KRT13 (IF rod domain-containing protein) in Gallus gallus [F1NDN5]

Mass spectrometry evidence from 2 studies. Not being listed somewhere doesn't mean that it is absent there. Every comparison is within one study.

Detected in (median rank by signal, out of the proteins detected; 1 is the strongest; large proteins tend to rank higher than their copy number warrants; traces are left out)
* bursa of Fabricius (Gallus gallus with Reticuloendotheliosis virus) — no. 660 of 5600 (1 study)

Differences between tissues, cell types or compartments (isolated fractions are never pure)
* migrasomes (collagen) vs cell body, in Gallus gallus embryo cells: 3.2× lower (n=3)
* migrasomes (trypsin) vs cell body, in Gallus gallus embryo cells: 3.1× lower (n=2)